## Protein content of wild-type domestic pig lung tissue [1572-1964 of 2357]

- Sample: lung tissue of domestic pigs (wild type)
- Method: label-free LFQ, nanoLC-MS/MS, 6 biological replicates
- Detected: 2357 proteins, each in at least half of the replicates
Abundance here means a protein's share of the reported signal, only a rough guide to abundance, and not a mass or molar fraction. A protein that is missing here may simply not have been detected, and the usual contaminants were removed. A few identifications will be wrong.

- DRAP1, dr1-associated corepressor isoform X2: 32 ppm
- C2H11orf58, small acidic protein: 32 ppm
- COX6C, cytochrome c oxidase subunit 6C: 32 ppm, detected in 5 of 6
- LOC100158011, pancreatic trypsin inhibitor-like isoform 2 precursor: 32 ppm, detected in 5 of 6
- PDIA5, protein disulfide-isomerase A5: 32 ppm
- SERPINA3-2, alpha-1-antichymotrypsin 2 precursor: 32 ppm
- ACAD8, isobutyryl-CoA dehydrogenase, mitochondrial isoform X3: 32 ppm
- CD2AP, CD2-associated protein isoform X2: 32 ppm
- SLK, STE20-like serine/threonine-protein kinase isoform X2: 32 ppm
- ZRANB2, Zinc finger Ran-binding domain-containing protein 2: 32 ppm
- ATP6V1E1, V-type proton ATPase subunit E 1: 32 ppm
- CASP3, Caspase-3: 32 ppm
- PRKACA, cAMP-dependent protein kinase catalytic subunit alpha isoform X2: 32 ppm
- BTF3, transcription factor BTF3: 32 ppm
- IDH3G, isocitrate dehydrogenase: 32 ppm
- TINAGL1, tubulointerstitial nephritis antigen-like isoform X2: 31 ppm
- LRPPRC, leucine-rich PPR motif-containing protein, mitochondrial: 31 ppm
- NPLOC4, nuclear protein localization protein 4 homolog: 31 ppm
- C10H9orf64, UPF0553 protein C9orf64 homolog isoform X2: 31 ppm
- CLIP1, CAP-Gly domain-containing linker protein 1 isoform X1: 31 ppm
- GORASP2, Golgi reassembly-stacking protein 2: 31 ppm
- SNRPD1, small nuclear ribonucleoprotein Sm D1 isoform X2: 31 ppm
- FERMT3, fermitin family homolog 3: 31 ppm
- NRBP1, nuclear receptor-binding protein: 31 ppm
- ACSS2, acetyl-coenzyme A synthetase, cytoplasmic: 31 ppm
- PPM1G, protein phosphatase 1G isoform X1: 31 ppm
- DR1, protein Dr1: 31 ppm
- FNTA, protein farnesyltransferase/geranylgeranyltransferase type-1 subunit alpha: 31 ppm
- ELANE, neutrophil elastase: 31 ppm
- LAMP1, lysosome-associated membrane glycoprotein 1 precursor: 30 ppm
- TBCB, tubulin-folding cofactor B: 30 ppm
- PSMB2, proteasome subunit beta type-2: 30 ppm
- TRAPPC3, trafficking protein particle complex subunit 3: 30 ppm
- RALA, ras-related protein Ral-A isoform X1: 30 ppm, detected in 5 of 6
- SNRPA1, U2 small nuclear ribonucleoprotein A: 30 ppm
- RAD23A, UV excision repair protein RAD23 homolog A isoform X2: 30 ppm
- GNB4, guanine nucleotide-binding protein subunit beta-4: 30 ppm
- FARP1, FERM, RhoGEF and pleckstrin domain-containing protein 1 isoform X1: 30 ppm
- PABPN1, polyadenylate-binding protein 2: 30 ppm, detected in 5 of 6
- PSIP1, PC4 and SFRS1-interacting protein isoform X1: 30 ppm
- VPS25, vacuolar protein-sorting-associated protein 25: 30 ppm
- NUP62, nuclear pore glycoprotein p62: 30 ppm
- SEC24C, protein transport protein Sec24C isoform X2: 30 ppm
- ACAA1, 3-ketoacyl-CoA thiolase, peroxisomal isoform X1: 29 ppm
- CDC42EP1, cdc42 effector protein 1: 29 ppm
- HCLS1, hematopoietic lineage cell-specific protein: 29 ppm, detected in 5 of 6
- LRRC59, leucine-rich repeat-containing protein 59: 29 ppm
- DIABLO, diablo homolog, mitochondrial: 29 ppm
- FKBP11, peptidyl-prolyl cis-trans isomerase FKBP11: 29 ppm, detected in 5 of 6
- RPL15, 60S ribosomal protein L15 isoform X1: 29 ppm, detected in 4 of 6
- MYEF2, myelin expression factor 2 isoform X1: 29 ppm
- REEP5, receptor expression-enhancing protein 5: 29 ppm, detected in 4 of 6
- ABCE1, ATP-binding cassette sub-family E member 1 isoform X2: 29 ppm
- AIP, AH receptor-interacting protein isoform X1: 29 ppm
- DNAJA2, dnaJ homolog subfamily A member 2: 29 ppm
- ARMC10, armadillo repeat-containing protein 10: 29 ppm
- TBCD, tubulin-specific chaperone D: 29 ppm
- PLAA, phospholipase A-2-activating protein isoform X1: 29 ppm
- DYNLT1, dynein light chain Tctex-type 1: 29 ppm
- EPN1, epsin-1 isoform X3: 29 ppm
- PR39, Antibacterial protein PR-39: 29 ppm
- FAM151B, protein FAM151B isoform X2: 29 ppm
- RBM12, RNA-binding protein 12: 29 ppm
- PPP6C, serine/threonine-protein phosphatase 6 catalytic subunit: 29 ppm
- MAL2, protein MAL2: 29 ppm, detected in 5 of 6
- UBE2K, ubiquitin-conjugating enzyme E2 K: 29 ppm, detected in 5 of 6
- PAPSS2, bifunctional 3-phosphoadenosine 5-phosphosulfate synthase 2 isoform X3: 29 ppm
- RPS6KA3, ribosomal protein S6 kinase alpha-3 isoform X1: 29 ppm
- PRPF31, U4/U6 small nuclear ribonucleoprotein Prp31: 29 ppm
- PLXDC2, plexin domain-containing protein 2: 29 ppm
- POFUT1, GDP-fucose protein O-fucosyltransferase 1 isoform X1: 29 ppm
- SNX18, sorting nexin-18 isoform X2: 29 ppm
- GLIPR2, Golgi-associated plant pathogenesis-related protein 1: 28 ppm
- PRPSAP2, phosphoribosyl pyrophosphate synthase-associated protein 2 isoform X2: 28 ppm
- HMGCL, hydroxymethylglutaryl-CoA lyase, mitochondrial isoform X3: 28 ppm
- SULT1E1, estrogen sulfotransferase: 28 ppm
- TIMM13, mitochondrial import inner membrane translocase subunit Tim13: 28 ppm
- PTGR2, prostaglandin reductase 2 isoform X2: 28 ppm
- TTC38, tetratricopeptide repeat protein 38 isoform X3: 28 ppm
- CACNA2D1, voltage-dependent calcium channel subunit alpha-2/delta-1 isoform X9: 28 ppm, detected in 4 of 6
- EIF3D, eukaryotic translation initiation factor 3 subunit D: 28 ppm
- LZTFL1, leucine zipper transcription factor-like protein 1 isoform X2: 28 ppm
- PPP3R1, calcineurin subunit B type 1: 28 ppm
- RPL31, Large ribosomal subunit protein eL31: 28 ppm, detected in 3 of 6
- LSP1, lymphocyte-specific protein 1 isoform X4: 28 ppm
- LYPLA2, acyl-protein thioesterase 2: 28 ppm
- SNX27, sorting nexin-27 isoform X3: 28 ppm
- TNXB, tenascin-X precursor: 28 ppm, detected in 4 of 6
- TAX1BP3, tax1-binding protein 3: 28 ppm, detected in 3 of 6
- CREB1: 28 ppm, detected in 5 of 6
- NUDT3, diphosphoinositol polyphosphate phosphohydrolase 1: 28 ppm
- F11R, junctional adhesion molecule A precursor: 28 ppm, detected in 5 of 6
- SWAP70, switch-associated protein 70: 28 ppm
- STXBP3, syntaxin-binding protein 3: 27 ppm
- GPX3, glutathione peroxidase 3 precursor: 27 ppm
- PITHD1, PITH domain-containing protein 1: 27 ppm
- SRP72, signal recognition particle subunit SRP72: 27 ppm
- MFGE8, lactadherin isoform X2: 27 ppm
- PPIH, peptidyl-prolyl cis-trans isomerase H isoform X4: 27 ppm
- SPCS3, signal peptidase complex subunit 3: 27 ppm, detected in 5 of 6
- DHFR, dihydrofolate reductase isoform X1: 27 ppm
- STAT5A/STAT5B, Signal transducer and activator of transcription 5A: 27 ppm
- ADAM10, Disintegrin and metalloproteinase domain-containing protein 10: 27 ppm, detected in 4 of 6
- PDXDC1, pyridoxal-dependent decarboxylase domain-containing protein 1: 27 ppm
- CD36, platelet glycoprotein 4 isoform X2: 27 ppm, detected in 4 of 6
- LAMTOR1, ragulator complex protein LAMTOR1: 27 ppm
- GYS1, glycogen [starch] synthase, muscle: 27 ppm
- LZIC, protein LZIC: 27 ppm
- SYNE2, nesprin-2 isoform X5: 27 ppm, detected in 3 of 6
- FKBP10, peptidyl-prolyl cis-trans isomerase FKBP10 precursor: 27 ppm
- HOMER3, homer protein homolog 3 isoform X1: 27 ppm
- PIN1, peptidyl-prolyl cis-trans isomerase NIMA-interacting 1: 27 ppm
- TWF1, twinfilin-1: 27 ppm
- LAMTOR5, Ragulator complex protein LAMTOR5: 27 ppm
- GART, trifunctional purine biosynthetic protein adenosine-3: 27 ppm
- NDUFS6, NADH dehydrogenase [ubiquinone] iron-sulfur protein 6, mitochondrial: 27 ppm
- LRRC57, leucine-rich repeat-containing protein 57: 26 ppm, detected in 5 of 6
- COPZ2, coatomer subunit zeta-2: 26 ppm
- COQ9, ubiquinone biosynthesis protein COQ9, mitochondrial: 26 ppm
- MYG1, UPF0160 protein MYG1, mitochondrial: 26 ppm
- LOC100626015, nodal modulator 1: 26 ppm
- TSC22D1, TSC22 domain family protein 1 isoform X3: 26 ppm
- COMMD9, COMM domain-containing protein 9: 26 ppm
- LAMTOR3, ragulator complex protein LAMTOR3 isoform X1: 26 ppm
- ITIH1, Inter-alpha-trypsin inhibitor heavy chain H1: 26 ppm
- CSK, c-src tyrosine kinase: 26 ppm
- RAE1, mRNA export factor: 26 ppm
- NDUFS8, NADH dehydrogenase [ubiquinone] iron-sulfur protein 8, mitochondrial isoform X2: 26 ppm
- SRRM1, serine/arginine repetitive matrix protein 1 isoform X1: 26 ppm, detected in 4 of 6
- RGCC, regulator of cell cycle RGCC: 26 ppm
- PPA2, inorganic pyrophosphatase 2, mitochondrial isoform X3: 26 ppm
- IDH3B, isocitrate dehydrogenase: 26 ppm
- GLRX5, glutaredoxin-related protein 5, mitochondrial: 26 ppm
- ATP5IF1, ATPase inhibitor, mitochondrial: 26 ppm
- SYNE1, nesprin-1: 26 ppm, detected in 4 of 6
- PPFIBP1, liprin-beta-1 isoform X3: 26 ppm
- RNF114, E3 ubiquitin-protein ligase RNF114: 26 ppm
- PLOD1, procollagen-lysine,2-oxoglutarate 5-dioxygenase 1: 26 ppm
- STX12, syntaxin-12: 26 ppm, detected in 5 of 6
- EPB42, erythrocyte membrane protein band 4.2 isoform X3: 26 ppm, detected in 5 of 6
- ALYREF, THO complex subunit 4 isoform X2: 26 ppm, detected in 4 of 6
- PPT1, palmitoyl-protein thioesterase 1: 26 ppm, detected in 5 of 6
- VPS26B, vacuolar protein sorting-associated protein 26B: 25 ppm
- UBLCP1, ubiquitin-like domain-containing CTD phosphatase 1 isoform X1: 25 ppm
- GLUL, Glutamine synthetase: 25 ppm
- RASIP1, ras-interacting protein 1: 25 ppm
- H6PD, GDH/6PGL endoplasmic bifunctional protein isoform X3: 25 ppm
- FIP1L1, pre-mRNA 3-end-processing factor FIP1 isoform X33: 25 ppm
- SEC23B, protein transport protein Sec23B isoform X1: 25 ppm
- LOC106504547, serpin A3-8: 25 ppm, detected in 3 of 6
- SF3A2, splicing factor 3A subunit 2: 25 ppm
- NUP155, nuclear pore complex protein Nup155: 25 ppm
- VDAC3, Non-selective voltage-gated ion channel VDAC3: 25 ppm, detected in 4 of 6
- FBN2, fibrillin-2: 25 ppm, detected in 4 of 6
- RAB1A, Ras-related protein Rab-1A: 25 ppm
- STK3, serine/threonine-protein kinase 3 isoform X1: 25 ppm
- AP3M1, AP-3 complex subunit mu-1 isoform X1: 25 ppm, detected in 5 of 6
- S100A1, protein S100-A1 isoform X2: 25 ppm
- MESD, LDLR chaperone MESD: 25 ppm
- TOLLIP, toll-interacting protein: 25 ppm
- NAE1, NEDD8-activating enzyme E1 regulatory subunit: 25 ppm
- LOC100512977, KDEL motif-containing protein 2 isoform X9: 25 ppm, detected in 5 of 6
- CASP6, caspase-6 isoform X1: 25 ppm
- RPA2, replication protein A 32 kDa subunit: 25 ppm
- LOC100739508, glutathione S-transferase P-like: 25 ppm, detected in 5 of 6
- GNA13, guanine nucleotide-binding protein subunit alpha-13: 25 ppm, detected in 3 of 6
- ALDH18A1, delta-1-pyrroline-5-carboxylate synthase isoform X2: 25 ppm
- IL1RN, Interleukin-1 receptor antagonist protein: 25 ppm
- SEPTIN5, septin-5 isoform X2: 25 ppm
- RPL28, 60S ribosomal protein L28 isoform X1: 25 ppm, detected in 5 of 6
- PTBP3, polypyrimidine tract-binding protein 3 isoform X5: 25 ppm, detected in 5 of 6
- UBA5, ubiquitin-like modifier-activating enzyme 5: 25 ppm
- HPCAL1, Hippocalcin-like protein 1: 25 ppm
- GCN1, eIF-2-alpha kinase activator GCN1: 24 ppm
- NDUFAB1, acyl carrier protein, mitochondrial isoform X1: 24 ppm, detected in 5 of 6
- UCHL5, Ubiquitin carboxyl-terminal hydrolase isozyme L5: 24 ppm
- ITGA2, integrin alpha-2 precursor: 24 ppm, detected in 5 of 6
- NUDT9, ADP-ribose pyrophosphatase, mitochondrial isoform X2: 24 ppm
- HIBCH, 3-hydroxyisobutyryl-CoA hydrolase, mitochondrial isoform X1: 24 ppm
- SMAD3, Mothers against decapentaplegic homolog 3: 24 ppm
- UBTF, nucleolar transcription factor 1 isoform X6: 24 ppm, detected in 5 of 6
- CPT2, carnitine O-palmitoyltransferase 2, mitochondrial precursor: 24 ppm
- PRPF40A, pre-mRNA-processing factor 40 homolog A isoform X10: 24 ppm
- RBBP9, putative hydrolase RBBP9: 24 ppm
- CHCHD3, MICOS complex subunit MIC19: 24 ppm
- SSBP1, single-stranded DNA-binding protein, mitochondrial isoform X4: 24 ppm
- KPNA4, importin subunit alpha-3 isoform X2: 24 ppm
- NFKB1, nuclear factor NF-kappa-B p105 subunit: 24 ppm
- APOA2, apolipoprotein A-II precursor: 24 ppm
- PGRMC2, membrane-associated progesterone receptor component 2: 24 ppm, detected in 5 of 6
- ATL3, atlastin-3 isoform X2: 24 ppm, detected in 4 of 6
- RBM17, splicing factor 45: 24 ppm
- WDR77, methylosome protein 50 isoform X2: 24 ppm
- IAH1, isoamyl acetate-hydrolyzing esterase 1 homolog isoform X1: 24 ppm
- PUDP, pseudouridine-5-phosphatase isoform X2: 24 ppm
- EIF3M, eukaryotic translation initiation factor 3 subunit M: 24 ppm
- ACOX1, peroxisomal acyl-coenzyme A oxidase 1 isoform X1: 24 ppm, detected in 5 of 6
- CASP7, caspase-7 isoform X3: 24 ppm, detected in 5 of 6
- TUBB4A, tubulin beta-4A chain: 23 ppm
- EDF1, endothelial differentiation-related factor 1: 23 ppm, detected in 5 of 6
- PLOD3, procollagen-lysine,2-oxoglutarate 5-dioxygenase 3 isoform X2: 23 ppm
- GUCY1B1, guanylate cyclase soluble subunit beta-1 isoform X2: 23 ppm
- SRSF11, serine/arginine-rich splicing factor 11: 23 ppm
- LAMP3, lysosome-associated membrane glycoprotein 3 isoform X3: 23 ppm
- GLS, glutaminase kidney isoform, mitochondrial isoform X3: 23 ppm
- AUH, methylglutaconyl-CoA hydratase, mitochondrial isoform X2: 23 ppm
- UFC1, ubiquitin-fold modifier-conjugating enzyme 1: 23 ppm
- ABRACL, costars family protein ABRACL: 23 ppm, detected in 5 of 6
- PYCR2, pyrroline-5-carboxylate reductase 2 isoform X1: 23 ppm, detected in 5 of 6
- P3H1, prolyl 3-hydroxylase 1 isoform X2: 23 ppm
- UBXN1, UBX domain-containing protein 1: 23 ppm
- GNA11, Guanine nucleotide-binding protein subunit alpha-11: 23 ppm, detected in 5 of 6
- RPL35A, 60S ribosomal protein L35a: 23 ppm, detected in 5 of 6
- ARL2, ADP-ribosylation factor-like protein 2 isoform X2: 23 ppm, detected in 5 of 6
- AARSD1, alanyl-tRNA editing protein Aarsd1: 23 ppm, detected in 5 of 6
- HNMT, histamine N-methyltransferase: 23 ppm, detected in 4 of 6
- LANCL2, lanC-like protein 2 isoform X3: 23 ppm, detected in 5 of 6
- SPTLC1, serine palmitoyltransferase 1 isoform X1: 23 ppm
- HMGB3, high mobility group protein B3 isoform X2: 23 ppm, detected in 3 of 6
- ECH1, delta(3,5)-Delta(2,4)-dienoyl-CoA isomerase, mitochondrial isoform X2: 23 ppm
- TOM1, target of Myb protein 1 isoform X3: 23 ppm
- STAM, signal transducing adapter molecule 1: 23 ppm, detected in 5 of 6
- SMARCE1, SWI/SNF-related matrix-associated actin-dependent regulator of chromatin subfamily E member 1 isoform X2: 23 ppm
- NFYC, nuclear transcription factor Y subunit gamma isoform X5: 23 ppm
- TRIP6, thyroid receptor-interacting protein 6: 23 ppm
- UAP1, UDP-N-acetylhexosamine pyrophosphorylase isoform X3: 23 ppm
- ARF6, ADP-ribosylation factor 6: 22 ppm, detected in 4 of 6
- SLA-DRB1, MHC class II histocompatibility antigen SLA-DRB1 precursor: 22 ppm, detected in 4 of 6
- RPS26, Small ribosomal subunit protein eS26: 22 ppm, detected in 3 of 6
- IDE, insulin-degrading enzyme isoform X4: 22 ppm
- STT3A, dolichyl-diphosphooligosaccharide--protein glycosyltransferase subunit STT3A: 22 ppm, detected in 4 of 6
- INHCA, inhibitor of carbonic anhydrase isoform X1: 22 ppm
- MYZAP, myocardial zonula adherens protein isoform X1: 22 ppm
- PHLDB1, pleckstrin homology-like domain family B member 1 isoform X9: 22 ppm
- ARPIN, arpin: 22 ppm
- TPK1, thiamin pyrophosphokinase 1 isoform X8: 22 ppm
- PTPN23, tyrosine-protein phosphatase non-receptor type 23 isoform X4: 22 ppm
- CTPS2, CTP synthase 2 isoform X2: 22 ppm
- HK3, hexokinase-3 isoform X4: 22 ppm, detected in 5 of 6
- ILKAP, integrin-linked kinase-associated serine/threonine phosphatase 2C isoform X2: 22 ppm
- BCL2L15, bcl-2-like protein 15: 22 ppm, detected in 5 of 6
- MT-ATP8, ATP synthase F(0) complex subunit 8: 22 ppm, detected in 4 of 6
- RPS29, Small ribosomal subunit protein uS14: 22 ppm, detected in 4 of 6
- EPS15, epidermal growth factor receptor substrate 15 isoform X7: 22 ppm
- ACSL5, long-chain-fatty-acid--CoA ligase 5: 22 ppm, detected in 4 of 6
- ERGIC1, endoplasmic reticulum-Golgi intermediate compartment protein 1 isoform X2: 22 ppm, detected in 4 of 6
- PPM1A, protein phosphatase 1A isoform X1: 22 ppm
- ACADM, Medium-chain specific acyl-CoA dehydrogenase, mitochondrial: 22 ppm
- DPYD, Dihydropyrimidine dehydrogenase [NADP(+)]: 22 ppm, detected in 5 of 6
- NDUFC2, NADH dehydrogenase [ubiquinone] 1 subunit C2: 22 ppm, detected in 5 of 6
- TOMM70, mitochondrial import receptor subunit TOM70: 22 ppm, detected in 5 of 6
- CETN2, centrin-2: 22 ppm
- CHORDC1, Cysteine and histidine-rich domain-containing protein 1: 22 ppm, detected in 5 of 6
- NEK7, serine/threonine-protein kinase Nek7 isoform X2: 22 ppm
- OCIAD1, OCIA domain-containing protein 1 isoform X1: 22 ppm, detected in 5 of 6
- ANPEP, Aminopeptidase N: 22 ppm
- EDC4, enhancer of mRNA-decapping protein 4: 22 ppm
- PPP1R2, protein phosphatase inhibitor 2: 22 ppm
- UFD1, ubiquitin fusion degradation protein 1 homolog isoform X1: 22 ppm, detected in 5 of 6
- GOLGA2, golgin subfamily A member 2 isoform X6: 21 ppm
- CSPG4, chondroitin sulfate proteoglycan 4: 21 ppm, detected in 4 of 6
- ATXN2L, ataxin-2-like protein isoform X11: 21 ppm, detected in 4 of 6
- MCCC1, methylcrotonoyl-CoA carboxylase subunit alpha, mitochondrial isoform X3: 21 ppm, detected in 5 of 6
- RNASE4, Ribonuclease 4: 21 ppm, detected in 5 of 6
- GIT1, ARF GTPase-activating protein GIT1 isoform X2: 21 ppm
- CMBL, carboxymethylenebutenolidase homolog isoform X1: 21 ppm
- PTS, 6-pyruvoyl tetrahydrobiopterin synthase isoform X2: 21 ppm
- M6PR, cation-dependent mannose-6-phosphate receptor: 21 ppm, detected in 5 of 6
- SEC24D, protein transport protein Sec24D: 21 ppm, detected in 5 of 6
- FBLIM1, filamin-binding LIM protein 1: 21 ppm
- MRPS36, 28S ribosomal protein S36, mitochondrial: 21 ppm, detected in 5 of 6
- SPCS2, signal peptidase complex subunit 2: 21 ppm, detected in 4 of 6
- ATP6V0D1, V-type proton ATPase subunit d 1: 21 ppm
- PCDH1, protocadherin-1 isoform X1: 21 ppm, detected in 4 of 6
- ARL1, ADP-ribosylation factor-like protein 1 isoform X1: 21 ppm
- TMX1, thioredoxin-related transmembrane protein 1 isoform X1: 21 ppm, detected in 4 of 6
- POLR2E, DNA-directed RNA polymerases I, II, and III subunit RPABC1: 21 ppm
- CNRIP1, CB1 cannabinoid receptor-interacting protein 1: 21 ppm, detected in 5 of 6
- CYGB, cytoglobin isoform X2: 21 ppm
- RUFY1, RUN and FYVE domain-containing protein 1 isoform X2: 21 ppm
- ARL8B, ADP-ribosylation factor-like protein 8B: 21 ppm, detected in 4 of 6
- IGF2BP3, insulin-like growth factor 2 mRNA-binding protein 3 isoform X3: 21 ppm
- NAA10, N-alpha-acetyltransferase 10 isoform X1: 21 ppm
- TMEM263, transmembrane protein 263: 21 ppm
- PML, protein PML: 21 ppm, detected in 4 of 6
- PSME3, Proteasome activator complex subunit 3: 21 ppm
- STX4, syntaxin-4: 21 ppm, detected in 5 of 6
- TECR, very-long-chain enoyl-CoA reductase isoform X2: 21 ppm, detected in 4 of 6
- TPRKB, EKC/KEOPS complex subunit TPRKB isoform X2: 21 ppm
- NUP35, nucleoporin NUP53: 21 ppm, detected in 5 of 6
- CPSF7, cleavage and polyadenylation specificity factor subunit 7 isoform X3: 21 ppm
- HTATSF1, HIV Tat-specific factor 1: 20 ppm, detected in 4 of 6
- AMBP, protein AMBP isoform X1: 20 ppm, detected in 5 of 6
- GMPPA, mannose-1-phosphate guanyltransferase alpha: 20 ppm
- SRSF4, serine/arginine-rich splicing factor 4: 20 ppm, detected in 5 of 6
- TIMM9, mitochondrial import inner membrane translocase subunit Tim9: 20 ppm, detected in 5 of 6
- ARSA, arylsulfatase A precursor: 20 ppm
- GON7, EKC/KEOPS complex subunit GON7: 20 ppm
- ARIH1, E3 ubiquitin-protein ligase ARIH1 isoform X1: 20 ppm, detected in 5 of 6
- SF3B6, splicing factor 3B subunit 6: 20 ppm, detected in 5 of 6
- TCOF1, treacle protein: 20 ppm, detected in 5 of 6
- XRCC6, X-ray repair cross-complementing protein 6: 20 ppm, detected in 5 of 6
- NAPG, gamma-soluble NSF attachment protein: 20 ppm
- PPP1R14B, Protein phosphatase 1 regulatory subunit 14B: 20 ppm, detected in 5 of 6
- HACD3, very-long-chain (3R)-3-hydroxyacyl-CoA dehydratase 3: 20 ppm
- HPGD, 15-hydroxyprostaglandin dehydrogenase: 20 ppm
- AFMID, kynurenine formamidase isoform X1: 20 ppm
- NUCKS1, nuclear ubiquitous casein and cyclin-dependent kinase substrate 1 isoform X1: 20 ppm
- SSB, lupus La protein: 20 ppm, detected in 5 of 6
- FAM120A, constitutive coactivator of PPAR-gamma-like protein 1 isoform X2: 20 ppm, detected in 5 of 6
- DCUN1D1, DCN1-like protein 1 isoform X1: 20 ppm, detected in 5 of 6
- CAMK2G, calcium/calmodulin-dependent protein kinase type II subunit gamma isoform X1: 20 ppm
- PPP1R8, nuclear inhibitor of protein phosphatase 1 isoform X1: 20 ppm
- ENOSF1, mitochondrial enolase superfamily member 1 isoform X2: 20 ppm, detected in 5 of 6
- MCCC2, methylcrotonoyl-CoA carboxylase beta chain, mitochondrial: 20 ppm
- RPL32, Large ribosomal subunit protein eL32: 20 ppm, detected in 3 of 6
- GLYR1, putative oxidoreductase GLYR1 isoform X2: 20 ppm, detected in 5 of 6
- BAG5, BAG family molecular chaperone regulator 5: 19 ppm
- ACTR1B, beta-centractin: 19 ppm
- STARD10, PCTP-like protein isoform X2: 19 ppm
- LHPP, phospholysine phosphohistidine inorganic pyrophosphate phosphatase: 19 ppm
- NCBP1, nuclear cap-binding protein subunit 1: 19 ppm
- SVIL, supervillin isoform X27: 19 ppm, detected in 5 of 6
- ACADSB, short/branched chain specific acyl-CoA dehydrogenase, mitochondrial: 19 ppm, detected in 5 of 6
- TM9SF2, transmembrane 9 superfamily member 2: 19 ppm, detected in 5 of 6
- TMED2, transmembrane emp24 domain-containing protein 2: 19 ppm
- RABGAP1, rab GTPase-activating protein 1 isoform X2: 19 ppm
- CYRIB, CYFIP-related Rac1 interactor B: 19 ppm, detected in 5 of 6
- STXBP1, syntaxin-binding protein 1 isoform X2: 19 ppm, detected in 5 of 6
- MYBBP1A, myb-binding protein 1A isoform X2: 19 ppm, detected in 5 of 6
- MRPL12, 39S ribosomal protein L12, mitochondrial isoform X2: 19 ppm
- CISD1, CDGSH iron-sulfur domain-containing protein 1: 19 ppm, detected in 4 of 6
- CRLF3, cytokine receptor-like factor 3: 19 ppm, detected in 5 of 6
- LTBP2, latent-transforming growth factor beta-binding protein 2 isoform X5: 19 ppm, detected in 5 of 6
- PPP1R9B, neurabin-2: 19 ppm
- NUP214, nuclear pore complex protein Nup214 isoform X2: 19 ppm
- ABCA3, ATP-binding cassette sub-family A member 3: 19 ppm, detected in 4 of 6
- MGST1, Microsomal glutathione S-transferase 1: 19 ppm, detected in 4 of 6
- TPD52L1, tumor protein D53 isoform X4: 19 ppm
- OSBP, oxysterol-binding protein 1: 19 ppm, detected in 5 of 6
- PRPF4B, serine/threonine-protein kinase PRP4 homolog isoform X2: 19 ppm
- RPA3, replication protein A 14 kDa subunit: 19 ppm
- BDH1, D-beta-hydroxybutyrate dehydrogenase, mitochondrial: 18 ppm
- RFTN1, raftlin: 18 ppm, detected in 4 of 6
- POLR2H, DNA-directed RNA polymerases I, II, and III subunit RPABC3: 18 ppm
- NXN, nucleoredoxin: 18 ppm, detected in 4 of 6
- LRRC47, leucine-rich repeat-containing protein 47: 18 ppm
- UBA3, NEDD8-activating enzyme E1 catalytic subunit isoform X5: 18 ppm, detected in 5 of 6
- SNX4, sorting nexin-4 isoform X3: 18 ppm
- VAPA, vesicle-associated membrane protein-associated protein A isoform X2: 18 ppm, detected in 4 of 6
- MAB21L4, uncharacterized protein C2orf54 homolog: 18 ppm
- TOP2B, DNA topoisomerase 2-beta: 18 ppm
- TAF15, TATA-binding protein-associated factor 2N: 18 ppm
- GPHN, gephyrin isoform X20: 18 ppm
- MFAP1, microfibrillar-associated protein 1: 18 ppm
- VPS28, vacuolar protein sorting-associated protein 28 homolog: 18 ppm, detected in 4 of 6
- CYBRD1, cytochrome b reductase 1 isoform X1: 18 ppm, detected in 4 of 6
- COL5A1, collagen alpha-1(V) chain precursor: 18 ppm, detected in 4 of 6
- PGAM5, serine/threonine-protein phosphatase PGAM5, mitochondrial isoform X2: 18 ppm
- NUDCD3, nudC domain-containing protein 3 isoform X2: 18 ppm, detected in 5 of 6
- HEBP2, heme-binding protein 2 isoform X2: 18 ppm
- DDX23, probable ATP-dependent RNA helicase DDX23: 18 ppm, detected in 5 of 6
- CARS1, cysteine--tRNA ligase, cytoplasmic isoform X1: 18 ppm, detected in 5 of 6
- PTRHD1, putative peptidyl-tRNA hydrolase PTRHD1: 18 ppm
- TRIR, uncharacterized protein C19orf43 homolog isoform X1: 18 ppm, detected in 5 of 6
- RBMS1, RNA-binding motif, single-stranded-interacting protein 1 isoform X13: 18 ppm, detected in 5 of 6
- TACC1, transforming acidic coiled-coil-containing protein 1 isoform X16: 18 ppm, detected in 5 of 6
- DST, dystonin isoform X30: 18 ppm, detected in 4 of 6
- GGCT, gamma-glutamylcyclotransferase isoform X1: 18 ppm, detected in 4 of 6
- LGALSL, galectin-related protein isoform X2: 18 ppm, detected in 5 of 6
- ATP2B1, Plasma membrane calcium-transporting ATPase 1: 18 ppm, detected in 4 of 6
- CPPED1, serine/threonine-protein phosphatase CPPED1: 18 ppm
- INF2, inverted formin-2: 18 ppm, detected in 5 of 6
- FAM114A1, protein NOXP20: 17 ppm, detected in 5 of 6
- FLVCR2, feline leukemia virus subgroup C receptor-related protein 2: 17 ppm, detected in 5 of 6
- PSMB9, proteasome subunit beta type-9: 17 ppm
- NDUFA5, NADH dehydrogenase [ubiquinone] 1 alpha subcomplex subunit 5 isoform X1: 17 ppm, detected in 5 of 6
- PRMT5, protein arginine N-methyltransferase 5: 17 ppm
- GCLC, glutamate--cysteine ligase catalytic subunit isoform X1: 17 ppm, detected in 5 of 6
- PYM1, partner of Y14 and mago isoform X2: 17 ppm
- GSK3B, glycogen synthase kinase-3 beta isoform X4: 17 ppm, detected in 5 of 6
- ARFGAP3, ADP-ribosylation factor GTPase-activating protein 3 isoform X1: 17 ppm, detected in 4 of 6
- FAM107B, protein FAM107B isoform X3: 17 ppm
- UBE2D2, Ubiquitin-conjugating enzyme E2 D2: 17 ppm, detected in 3 of 6
- SH3KBP1, SH3 domain-containing kinase-binding protein 1 isoform X12: 17 ppm
- RPL36, 60S ribosomal protein L36: 17 ppm, detected in 3 of 6
- CUL5, cullin-5 isoform X3: 17 ppm
- MGP, Matrix Gla protein: 17 ppm, detected in 4 of 6
- DNAJB11, dnaJ homolog subfamily B member 11 isoform X1: 17 ppm, detected in 5 of 6
- MAP1S, microtubule-associated protein 1S isoform X1: 17 ppm, detected in 5 of 6
- GLB1, beta-galactosidase: 17 ppm
- NUP88, nuclear pore complex protein Nup88 isoform X2: 17 ppm, detected in 5 of 6
- NECTIN2, nectin-2 isoform X1: 17 ppm, detected in 4 of 6